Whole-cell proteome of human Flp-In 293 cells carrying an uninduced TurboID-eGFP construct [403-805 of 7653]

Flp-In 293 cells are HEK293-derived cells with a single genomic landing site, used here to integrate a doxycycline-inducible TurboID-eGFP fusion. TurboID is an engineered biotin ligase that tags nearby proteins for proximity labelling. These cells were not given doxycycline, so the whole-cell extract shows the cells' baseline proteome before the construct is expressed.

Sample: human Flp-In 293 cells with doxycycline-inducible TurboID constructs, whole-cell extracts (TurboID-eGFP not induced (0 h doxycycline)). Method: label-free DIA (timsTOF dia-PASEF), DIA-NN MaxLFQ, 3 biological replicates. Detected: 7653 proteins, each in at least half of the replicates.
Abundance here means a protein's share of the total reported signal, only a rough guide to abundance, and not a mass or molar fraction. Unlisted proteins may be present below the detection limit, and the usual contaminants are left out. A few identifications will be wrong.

403. GLRX3, Glutaredoxin-3  0.048%
404. ADSS2, Adenylosuccinate synthetase isozyme 2  0.048%
405. PSMC6, 26S proteasome regulatory subunit 10B  0.048%
406. AKR1B1, Aldo-keto reductase family 1 member B1  0.048%
407. ACAT1, Acetyl-CoA acetyltransferase, mitochondrial  0.048%
408. AKR1A1, Aldo-keto reductase family 1 member A1  0.048%
409. USP14, Ubiquitin carboxyl-terminal hydrolase 14  0.048%
410. RO60, RNA-binding protein RO60  0.048%
411. VBP1, Prefoldin subunit 3  0.048%
412. EPRS1, Bifunctional glutamate/proline--tRNA ligase  0.047%
413. DAZAP1, DAZ-associated protein 1  0.047%
414. PSMA3, Proteasome subunit alpha type-3  0.047%
415. PAFAH1B3, Platelet-activating factor acetylhydrolase IB subunit alpha1  0.047%
416. LTA4H, Leukotriene A-4 hydrolase  0.047%
417. FARSA, Phenylalanine--tRNA ligase alpha subunit  0.047%
418. FDPS, Farnesyl pyrophosphate synthase  0.047%
419. MAT2A, S-adenosylmethionine synthase isoform type-2  0.047%
420. PSMB4, Proteasome subunit beta type-4  0.047%
421. SNRNP70, U1 small nuclear ribonucleoprotein 70 kDa  0.047%
422. STOML2, Stomatin-like protein 2, mitochondrial  0.047%
423. FHL1, Four and a half LIM domains protein 1  0.047%
424. PAFAH1B2, Platelet-activating factor acetylhydrolase IB subunit alpha2  0.046%
425. DHX15, ATP-dependent RNA helicase DHX15  0.046%
426. VCL, Vinculin  0.046%
427. UBE2I, SUMO-conjugating enzyme UBC9  0.046%
428. NUTF2, Nuclear transport factor 2  0.046%
429. ATP5PO, ATP synthase peripheral stalk subunit OSCP, mitochondrial  0.046%
430. STUB1, E3 ubiquitin-protein ligase CHIP  0.046%
431. PPA2, Inorganic pyrophosphatase 2, mitochondrial  0.046%
432. EIF3G, Eukaryotic translation initiation factor 3 subunit G  0.045%
433. MARS1, Methionine--tRNA ligase, cytoplasmic  0.045%
434. RBM39, RNA-binding protein 39  0.045%
435. PSAT1, Phosphoserine aminotransferase  0.045%
436. LCP1, Plastin-2  0.045%
437. RTCB, RNA-splicing ligase RtcB homolog  0.045%
438. DCTPP1, dCTP pyrophosphatase 1  0.045%
439. TP53, Cellular tumor antigen p53  0.044%
440. ACTR2, Actin-related protein 2  0.044%
441. UBE2D3, Ubiquitin-conjugating enzyme E2 D3  0.044%
442. TXNDC5, Thioredoxin domain-containing protein 5  0.044%
443. MAPRE1, Microtubule-associated protein RP/EB family member 1  0.044%
444. NUP62, Nuclear pore glycoprotein p62  0.044%
445. NUDT21, Cleavage and polyadenylation specificity factor subunit 5  0.044%
446. CCAR2, Cell cycle and apoptosis regulator protein 2  0.044%
447. CPNE1, Copine-1  0.044%
448. RPS23, Small ribosomal subunit protein uS12  0.043%
449. AARS1, Alanine--tRNA ligase, cytoplasmic  0.043%
450. FUBP1, Far upstream element-binding protein 1  0.043%
451. YARS1, Tyrosine--tRNA ligase, cytoplasmic  0.043%
452. OLA1, Obg-like ATPase 1  0.043%
453. DHFR, Dihydrofolate reductase  0.043%
454. SET, Protein SET  0.043%
455. ESYT1, Extended synaptotagmin-1  0.043%
456. SUPT16H, FACT complex subunit SPT16  0.043%
457. MCM3, DNA replication licensing factor MCM3  0.043%
458. MRPL12, Large ribosomal subunit protein bL12m  0.043%
459. SF3A1, Splicing factor 3A subunit 1  0.042%
460. DNAJA1, DnaJ homolog subfamily A member 1  0.042%
461. CALU, Calumenin  0.042%
462. RALY, RNA-binding protein Raly  0.042%
463. RAB7A, Ras-related protein Rab-7a  0.042%
464. CAD, Multifunctional protein CAD  0.042%
465. UBE2V1, Ubiquitin-conjugating enzyme E2 variant 1  0.042%
466. API5, Apoptosis inhibitor 5  0.041%
467. STX7, Syntaxin-7  0.041%
468. CSNK2B, Casein kinase II subunit beta  0.041%
469. UBE2N, Ubiquitin-conjugating enzyme E2 N  0.041%
470. FARSB, Phenylalanine--tRNA ligase beta subunit  0.041%
471. ECHS1, Enoyl-CoA hydratase, mitochondrial  0.041%
472. TIMM13, Mitochondrial import inner membrane translocase subunit Tim13  0.041%
473. SRSF10, Serine/arginine-rich splicing factor 10  0.041%
474. PSMC3, 26S proteasome regulatory subunit 6A  0.041%
475. APEX1, DNA repair nuclease/redox regulator APEX1  0.041%
476. NUP98, Nuclear pore complex protein Nup98-Nup96  0.041%
477. SRRM2, Serine/arginine repetitive matrix protein 2  0.041%
478. RBBP7, Histone-binding protein RBBP7  0.04%
479. TXNDC17, Thioredoxin domain-containing protein 17  0.04%
480. PSMA1, Proteasome subunit alpha type-1  0.04%
481. COPA, Coatomer subunit alpha  0.04%
482. YWHAH, 14-3-3 protein eta  0.04%
483. CBX3, Chromobox protein homolog 3  0.04%
484. GSPT1, Eukaryotic peptide chain release factor GTP-binding subunit ERF3A  0.04%
485. ARPC2, Actin-related protein 2/3 complex subunit 2  0.04%
486. RTRAF, RNA transcription, translation and transport factor protein  0.04%
487. GNL3, Guanine nucleotide-binding protein-like 3  0.04%
488. TCOF1, Treacle protein  0.04%
489. PUF60, Poly(U)-binding-splicing factor PUF60  0.04%
490. MYDGF, Myeloid-derived growth factor  0.04%
491. PPM1G, Protein phosphatase 1G  0.04%
492. RBM14, RNA-binding protein 14  0.04%
493. GNB1, Guanine nucleotide-binding protein G(I)/G(S)/G(T) subunit beta-1  0.04%
494. PSMA2, Proteasome subunit alpha type-2  0.039%
495. CMPK1, UMP-CMP kinase  0.039%
496. CCDC124, Coiled-coil domain-containing protein 124  0.039%
497. DDB1, DNA damage-binding protein 1  0.039%
498. IARS1, Isoleucine--tRNA ligase, cytoplasmic  0.039%
499. PSMD6, 26S proteasome non-ATPase regulatory subunit 6  0.039%
500. COX7A2, Cytochrome c oxidase subunit 7A2, mitochondrial  0.039%
501. DSTN, Destrin  0.039%
502. DYNC1H1, Cytoplasmic dynein 1 heavy chain 1  0.039%
503. PPP1CA, Serine/threonine-protein phosphatase PP1-alpha catalytic subunit  0.039%
504. SCP2, Sterol carrier protein 2  0.039%
505. EIF3K, Eukaryotic translation initiation factor 3 subunit K  0.039%
506. EIF2B1, Translation initiation factor eIF2B subunit alpha  0.039%
507. UBR5, E3 ubiquitin-protein ligase UBR5  0.039%
508. PRPF8, Pre-mRNA-processing-splicing factor 8  0.039%
509. LMNB2, Lamin-B2  0.039%
510. SEPTIN2, Septin-2  0.039%
511. CIAPIN1, Anamorsin  0.039%
512. CBR1, Carbonyl reductase [NADPH] 1  0.039%
513. ABCB6, ATP-binding cassette sub-family B member 6  0.038%
514. SERPINH1, Serpin H1  0.038%
515. H2AC21, Histone H2A type 2-B  0.038%
516. SUMO2, Small ubiquitin-related modifier 2  0.038%
517. XPO1, Exportin-1  0.038%
518. NACAD, NAC-alpha domain-containing protein 1  0.038%
519. PFDN1, Prefoldin subunit 1  0.038%
520. HDGF, Hepatoma-derived growth factor  0.038%
521. SGTA, Small glutamine-rich tetratricopeptide repeat-containing protein alpha  0.038%
522. SSRP1, FACT complex subunit SSRP1  0.038%
523. NPEPPS, Puromycin-sensitive aminopeptidase  0.038%
524. MCM6, DNA replication licensing factor MCM6  0.038%
525. MCM4, DNA replication licensing factor MCM4  0.038%
526. SARS1, Serine--tRNA ligase, cytoplasmic  0.038%
527. TRA2A, Transformer-2 protein homolog alpha  0.037%
528. EIF3J, Eukaryotic translation initiation factor 3 subunit J  0.037%
529. PRKCA, Protein kinase C alpha type  0.037%
530. ATP5F1D, ATP synthase F(1) complex subunit delta, mitochondrial  0.037%
531. CACYBP, Calcyclin-binding protein  0.037%
532. TRA2B, Transformer-2 protein homolog beta  0.037%
533. LARS1, Leucine--tRNA ligase, cytoplasmic  0.037%
534. COX5B, Cytochrome c oxidase subunit 5B, mitochondrial  0.037%
535. AIFM1, Apoptosis-inducing factor 1, mitochondrial  0.037%
536. SNRPA1, U2 small nuclear ribonucleoprotein A'  0.037%
537. RNH1, Ribonuclease inhibitor  0.036%
538. ARPC4, Actin-related protein 2/3 complex subunit 4  0.036%
539. HNRNPH2, Heterogeneous nuclear ribonucleoprotein H2  0.036%
540. MRTO4, mRNA turnover protein 4 homolog  0.036%
541. TMPO, Lamina-associated polypeptide 2, isoform alpha  0.036%
542. AIMP2, Aminoacyl tRNA synthase complex-interacting multifunctional protein 2  0.036%
543. ARCN1, Coatomer subunit delta  0.036%
544. TSPAN3, Tetraspanin-3  0.036%
545. AQR, RNA helicase aquarius  0.036%
546. CORO1C, Coronin-1C  0.036%
547. PSMD13, 26S proteasome non-ATPase regulatory subunit 13  0.036%
548. SRP54, Signal recognition particle subunit SRP54  0.036%
549. HNRNPUL1, Heterogeneous nuclear ribonucleoprotein U-like protein 1  0.036%
550. CLTA, Clathrin light chain A  0.036%
551. RARS1, Arginine--tRNA ligase, cytoplasmic  0.035%
552. PIN1, Peptidyl-prolyl cis-trans isomerase NIMA-interacting 1  0.035%
553. SLC1A5, Neutral amino acid transporter B(0)  0.035%
554. TRRAP, Transformation/transcription domain-associated protein  0.035%
555. CHERP, Calcium homeostasis endoplasmic reticulum protein  0.035%
556. WDR77, Methylosome protein WDR77  0.035%
557. FKBP3, Peptidyl-prolyl cis-trans isomerase FKBP3  0.035%
558. PSMB2, Proteasome subunit beta type-2  0.035%
559. DNAJA2, DnaJ homolog subfamily A member 2  0.035%
560. DST, Dystonin  0.035%
561. EIF3M, Eukaryotic translation initiation factor 3 subunit M  0.035%
562. HMGCS1, Hydroxymethylglutaryl-CoA synthase, cytoplasmic  0.035%
563. RPA2, Replication protein A 32 kDa subunit  0.035%
564. SAE1, SUMO-activating enzyme subunit 1  0.035%
565. DCTN2, Dynactin subunit 2  0.035%
566. PABPN1, Polyadenylate-binding protein 2  0.035%
567. CANX, Calnexin  0.035%
568. NOP58, Nucleolar protein 58  0.034%
569. TNPO1, Transportin-1  0.034%
570. NUDT5, ADP-sugar pyrophosphatase  0.034%
571. SF3B2, Splicing factor 3B subunit 2  0.034%
572. JPT1, Jupiter microtubule associated homolog 1  0.034%
573. PSMC1, 26S proteasome regulatory subunit 4  0.034%
574. PFDN4, Prefoldin subunit 4  0.034%
575. SBDS, Ribosome maturation protein SBDS  0.034%
576. HARS1, Histidine--tRNA ligase, cytoplasmic  0.034%
577. RPS17, Small ribosomal subunit protein eS17  0.034%
578. SNRPD1, Small nuclear ribonucleoprotein Sm D1  0.034%
579. ARFIP1, Arfaptin-1  0.034%
580. RPL37A, Large ribosomal subunit protein eL43  0.034%
581. PPID, Peptidyl-prolyl cis-trans isomerase D  0.034%
582. SF3B6, Splicing factor 3B subunit 6  0.033%
583. DDX1, ATP-dependent RNA helicase DDX1  0.033%
584. PFAS, Phosphoribosylformylglycinamidine synthase  0.033%
585. CSNK2A1, Casein kinase II subunit alpha  0.033%
586. SAFB, Scaffold attachment factor B1  0.033%
587. PRPF6, Pre-mRNA-processing factor 6  0.033%
588. DOCK11, Dedicator of cytokinesis protein 11  0.033%
589. METTL3, N(6)-adenosine-methyltransferase catalytic subunit METTL3  0.033%
590. NAE1, NEDD8-activating enzyme E1 regulatory subunit  0.033%
591. LRRC47, Leucine-rich repeat-containing protein 47  0.033%
592. NOP2, 28S rRNA (cytosine(4447)-C(5))-methyltransferase  0.033%
593. CNPY2, Protein canopy homolog 2  0.033%
594. EIF3L, Eukaryotic translation initiation factor 3 subunit L  0.033%
595. GSR, Glutathione reductase, mitochondrial  0.033%
596. MYH10, Myosin-10  0.033%
597. PPIF, Peptidyl-prolyl cis-trans isomerase F, mitochondrial  0.033%
598. ELOB, Elongin-B  0.033%
599. SNRPF, Small nuclear ribonucleoprotein F  0.033%
600. EDF1, Endothelial differentiation-related factor 1  0.033%
601. ALDH16A1, Aldehyde dehydrogenase family 16 member A1  0.033%
602. TFRC, Transferrin receptor protein 1  0.033%
603. PDLIM1, PDZ and LIM domain protein 1  0.033%
604. ANXA2, Annexin A2  0.033%
605. GRPEL1, GrpE protein homolog 1, mitochondrial  0.033%
606. USP5, Ubiquitin carboxyl-terminal hydrolase 5  0.033%
607. DKC1, H/ACA ribonucleoprotein complex subunit DKC1  0.033%
608. SFXN1, Sideroflexin-1  0.032%
609. PPP2R2A, Serine/threonine-protein phosphatase 2A 55 kDa regulatory subunit B alpha isoform  0.032%
610. ELOC, Elongin-C  0.032%
611. HSD17B10, 3-hydroxyacyl-CoA dehydrogenase type-2  0.032%
612. PFN2, Profilin-2  0.032%
613. HMGB2, High mobility group protein B2  0.032%
614. DHX57, Putative ATP-dependent RNA helicase DHX57  0.032%
615. TIGAR, Fructose-2,6-bisphosphatase TIGAR  0.032%
616. LRRC59, Leucine-rich repeat-containing protein 59  0.032%
617. DRG1, Developmentally-regulated GTP-binding protein 1  0.032%
618. SNRPB2, U2 small nuclear ribonucleoprotein B''  0.032%
619. CSDE1, Cold shock domain-containing protein E1  0.032%
620. DBI, Acyl-CoA-binding protein  0.032%
621. CTSD, Cathepsin D  0.032%
622. CTPS1, CTP synthase 1  0.032%
623. UBE2V2, Ubiquitin-conjugating enzyme E2 variant 2  0.032%
624. TRAPPC12, Trafficking protein particle complex subunit 12  0.032%
625. RCN2, Reticulocalbin-2  0.032%
626. VPS35, Vacuolar protein sorting-associated protein 35  0.032%
627. PDAP1, 28 kDa heat- and acid-stable phosphoprotein  0.032%
628. TFG, Protein TFG  0.032%
629. VARS1, Valine--tRNA ligase  0.032%
630. TPD52L2, Tumor protein D54  0.032%
631. GMPS, GMP synthase [glutamine-hydrolyzing]  0.031%
632. BCLAF1, Bcl-2-associated transcription factor 1  0.031%
633. NARS1, Asparagine--tRNA ligase, cytoplasmic  0.031%
634. PGRMC1, Membrane-associated progesterone receptor component 1  0.031%
635. EIF5, Eukaryotic translation initiation factor 5  0.031%
636. CLIC4, Chloride intracellular channel protein 4  0.031%
637. VPS26A, Vacuolar protein sorting-associated protein 26A  0.031%
638. LUC7L2, Putative RNA-binding protein Luc7-like 2  0.031%
639. WARS1, Tryptophan--tRNA ligase, cytoplasmic  0.031%
640. CAPZA2, F-actin-capping protein subunit alpha-2  0.031%
641. ARPC3, Actin-related protein 2/3 complex subunit 3  0.031%
642. UCHL3, Ubiquitin carboxyl-terminal hydrolase isozyme L3  0.031%
643. ATXN10, Ataxin-10  0.031%
644. POLE3, DNA polymerase epsilon subunit 3  0.031%
645. TBCB, Tubulin-folding cofactor B  0.031%
646. CTNNBL1, Beta-catenin-like protein 1  0.031%
647. DUT, Deoxyuridine 5'-triphosphate nucleotidohydrolase, mitochondrial  0.031%
648. SF3A2, Splicing factor 3A subunit 2  0.03%
649. SPTAN1, Spectrin alpha chain, non-erythrocytic 1  0.03%
650. FSCN1, Fascin  0.03%
651. HMGB3, High mobility group protein B3  0.03%
652. ABCE1, ATP-binding cassette sub-family E member 1  0.03%
653. CLNS1A, Methylosome subunit pICln  0.03%
654. SNRPA, U1 small nuclear ribonucleoprotein A  0.03%
655. PSMD12, 26S proteasome non-ATPase regulatory subunit 12  0.03%
656. SLIRP, SRA stem-loop-interacting RNA-binding protein, mitochondrial  0.03%
657. GTF3C1, General transcription factor 3C polypeptide 1  0.03%
658. YBX3, Y-box-binding protein 3  0.03%
659. EIF3D, Eukaryotic translation initiation factor 3 subunit D  0.03%
660. LRPPRC, Leucine-rich PPR motif-containing protein, mitochondrial  0.03%
661. OTUB1, Ubiquitin thioesterase OTUB1  0.03%
662. GCN1, Stalled ribosome sensor GCN1  0.03%
663. ISYNA1, Inositol-3-phosphate synthase 1  0.03%
664. RAB1B, Ras-related protein Rab-1B  0.029%
665. VRK1, Serine/threonine-protein kinase VRK1  0.029%
666. ECH1, Delta(3,5)-Delta(2,4)-dienoyl-CoA isomerase, mitochondrial  0.029%
667. ALDH7A1, Alpha-aminoadipic semialdehyde dehydrogenase  0.029%
668. PSMB3, Proteasome subunit beta type-3  0.029%
669. DNM1L, Dynamin-1-like protein  0.029%
670. RRM1, Ribonucleoside-diphosphate reductase large subunit  0.029%
671. HSD17B4, Peroxisomal multifunctional enzyme type 2  0.029%
672. BSG, Basigin  0.029%
673. PRMT5, Protein arginine N-methyltransferase 5  0.029%
674. CKMT1A, Creatine kinase U-type, mitochondrial  0.029%
675. STK26, Serine/threonine-protein kinase 26  0.029%
676. EIF2S2, Eukaryotic translation initiation factor 2 subunit 2  0.029%
677. PGLS, 6-phosphogluconolactonase  0.029%
678. VTA1, Vacuolar protein sorting-associated protein VTA1 homolog  0.029%
679. MAPK3, Mitogen-activated protein kinase 3  0.029%
680. MSN, Moesin  0.029%
681. THRAP3, Thyroid hormone receptor-associated protein 3  0.029%
682. BRIX1, Ribosome biogenesis protein BRX1 homolog  0.029%
683. KLC1, Kinesin light chain 1  0.029%
684. LSM2, U6 snRNA-associated Sm-like protein LSm2  0.029%
685. UAP1, UDP-N-acetylhexosamine pyrophosphorylase  0.029%
686. SMC1A, Structural maintenance of chromosomes protein 1A  0.029%
687. SUMO1, Small ubiquitin-related modifier 1  0.029%
688. TPM4, Tropomyosin alpha-4 chain  0.029%
689. ATP6V1E1, V-type proton ATPase subunit E 1  0.029%
690. TLN1, Talin-1  0.029%
691. NOC3L, Nucleolar complex protein 3 homolog  0.029%
692. BLMH, Bleomycin hydrolase  0.029%
693. UFM1, Ubiquitin-fold modifier 1  0.029%
694. PIN4, Peptidyl-prolyl cis-trans isomerase NIMA-interacting 4  0.029%
695. PSMD4, 26S proteasome non-ATPase regulatory subunit 4  0.029%
696. GARS1, Glycine--tRNA ligase  0.029%
697. DDX46, Probable ATP-dependent RNA helicase DDX46  0.029%
698. EIF2S3, Eukaryotic translation initiation factor 2 subunit 3  0.029%
699. DNAJC8, DnaJ homolog subfamily C member 8  0.029%
700. NUP93, Nuclear pore complex protein Nup93  0.029%
701. NAMPT, Nicotinamide phosphoribosyltransferase  0.028%
702. NRDC, Nardilysin  0.028%
703. DDX23, Probable ATP-dependent RNA helicase DDX23  0.028%
704. SMC3, Structural maintenance of chromosomes protein 3  0.028%
705. HMGA1, High mobility group protein HMG-I/HMG-Y  0.028%
706. PSME1, Proteasome activator complex subunit 1  0.028%
707. LAMTOR5, Ragulator complex protein LAMTOR5  0.028%
708. SMN1, Survival motor neuron protein  0.028%
709. PDCD6IP, Programmed cell death 6-interacting protein  0.028%
710. BZW1, eIF5-mimic protein 2  0.028%
711. NAT10, RNA cytidine acetyltransferase  0.028%
712. SUGT1, Protein SGT1 homolog  0.028%
713. ANKFY1, Rabankyrin-5  0.028%
714. SAFB2, Scaffold attachment factor B2  0.028%
715. WDR1, WD repeat-containing protein 1  0.028%
716. BANF1, Barrier-to-autointegration factor  0.028%
717. PSMD3, 26S proteasome non-ATPase regulatory subunit 3  0.028%
718. CFL2, Cofilin-2  0.028%
719. PSMD14, 26S proteasome non-ATPase regulatory subunit 14  0.028%
720. PSMD2, 26S proteasome non-ATPase regulatory subunit 2  0.028%
721. FEN1, Flap endonuclease 1  0.028%
722. ACTR1A, Alpha-centractin  0.028%
723. EIF5A, Eukaryotic translation initiation factor 5A-1  0.028%
724. SRSF6, Serine/arginine-rich splicing factor 6  0.028%
725. ATP6V1A, V-type proton ATPase catalytic subunit A  0.028%
726. JPT2, Jupiter microtubule associated homolog 2  0.028%
727. FKBP10, Peptidyl-prolyl cis-trans isomerase FKBP10  0.028%
728. SULT1A1, Sulfotransferase 1A1  0.028%
729. EIF3H, Eukaryotic translation initiation factor 3 subunit H  0.028%
730. PPP1R12A, Protein phosphatase 1 regulatory subunit 12A  0.028%
731. ASCC3, Activating signal cointegrator 1 complex subunit 3  0.028%
732. COX5A, Cytochrome c oxidase subunit 5A, mitochondrial  0.027%
733. COPB2, Coatomer subunit beta'  0.027%
734. SSBP1, Single-stranded DNA-binding protein, mitochondrial  0.027%
735. PFDN6, Prefoldin subunit 6  0.027%
736. PSMB5, Proteasome subunit beta type-5  0.027%
737. PSMD1, 26S proteasome non-ATPase regulatory subunit 1  0.027%
738. ETFB, Electron transfer flavoprotein subunit beta  0.027%
739. EMG1, Ribosomal RNA small subunit methyltransferase NEP1  0.027%
740. GNPDA1, Glucosamine-6-phosphate deaminase 1  0.027%
741. DIMT1, Dimethyladenosine transferase  0.027%
742. ECI1, Enoyl-CoA delta isomerase 1, mitochondrial  0.027%
743. ABCF1, ATP-binding cassette sub-family F member 1  0.027%
744. DUS3L, tRNA-dihydrouridine(47) synthase [NAD(P)(+)]-like  0.027%
745. RBX1, E3 ubiquitin-protein ligase RBX1  0.027%
746. PPP5C, Serine/threonine-protein phosphatase 5  0.027%
747. TTLL12, Tubulin--tyrosine ligase-like protein 12  0.027%
748. ALDH1A2, Retinal dehydrogenase 2  0.027%
749. GDI1, Rab GDP dissociation inhibitor alpha  0.027%
750. ZPR1, Zinc finger protein ZPR1  0.027%
751. RAB5C, Ras-related protein Rab-5C  0.027%
752. COPB1, Coatomer subunit beta  0.027%
753. G6PD, Glucose-6-phosphate 1-dehydrogenase  0.027%
754. PSMB7, Proteasome subunit beta type-7  0.026%
755. SON, Protein SON  0.026%
756. ATP6V1B2, V-type proton ATPase subunit B, brain isoform  0.026%
757. POLD1, DNA polymerase delta catalytic subunit  0.026%
758. KARS1, Lysine--tRNA ligase  0.026%
759. MAT2B, Methionine adenosyltransferase 2 subunit beta  0.026%
760. NUCKS1, Nuclear ubiquitous casein and cyclin-dependent kinase substrate 1  0.026%
761. SNX3, Sorting nexin-3  0.026%
762. DNAJC7, DnaJ homolog subfamily C member 7  0.026%
763. GET3, ATPase GET3  0.026%
764. ACP1, Low molecular weight phosphotyrosine protein phosphatase  0.026%
765. IPO7, Importin-7  0.026%
766. GTF2I, General transcription factor II-I  0.026%
767. KIF5B, Kinesin-1 heavy chain  0.026%
768. NUP155, Nuclear pore complex protein Nup155  0.026%
769. SRRT, Serrate RNA effector molecule homolog  0.026%
770. MAP1B, Microtubule-associated protein 1B  0.026%
771. AK6, Adenylate kinase isoenzyme 6  0.026%
772. POLR2C, DNA-directed RNA polymerase II subunit RPB3  0.026%
773. HADH, Hydroxyacyl-coenzyme A dehydrogenase, mitochondrial  0.026%
774. AIP, AH receptor-interacting protein  0.026%
775. PEPD, Xaa-Pro dipeptidase  0.026%
776. ALDH9A1, 4-trimethylaminobutyraldehyde dehydrogenase  0.026%
777. CPNE3, Copine-3  0.026%
778. AHSA1, Activator of 90 kDa heat shock protein ATPase homolog 1  0.026%
779. CMBL, Carboxymethylenebutenolidase homolog  0.026%
780. FUBP3, Far upstream element-binding protein 3  0.026%
781. PNN, Pinin  0.026%
782. MCTS1, Malignant T-cell-amplified sequence 1  0.026%
783. ITM2B, Integral membrane protein 2B  0.026%
784. ATP5F1C, ATP synthase F(1) complex subunit gamma, mitochondrial  0.026%
785. RFC2, Replication factor C subunit 2  0.026%
786. QARS1, Glutamine--tRNA ligase  0.025%
787. MIOS, GATOR2 complex protein MIOS  0.025%
788. HAT1, Histone acetyltransferase type B catalytic subunit  0.025%
789. SRP68, Signal recognition particle subunit SRP68  0.025%
790. PRPSAP2, Phosphoribosyl pyrophosphate synthase-associated protein 2  0.025%
791. CIRBP, Cold-inducible RNA-binding protein  0.025%
792. TMED10, Transmembrane emp24 domain-containing protein 10  0.025%
793. H1-10, Histone H1.10  0.025%
794. XPO5, Exportin-5  0.025%
795. ACTR3, Actin-related protein 3  0.025%
796. PDLIM5, PDZ and LIM domain protein 5  0.025%
797. ARRDC1, Arrestin domain-containing protein 1  0.025%
798. DYNC1LI2, Cytoplasmic dynein 1 light intermediate chain 2  0.025%
799. SMG1, Serine/threonine-protein kinase SMG1  0.025%
800. COPS2, COP9 signalosome complex subunit 2  0.025%
801. ERLIN2, Erlin-2  0.025%
802. COPE, Coatomer subunit epsilon  0.025%
803. CHAMP1, Chromosome alignment-maintaining phosphoprotein 1  0.025%
804. NOL6, Nucleolar protein 6  0.025%
805. DDX18, ATP-dependent RNA helicase DDX18  0.025%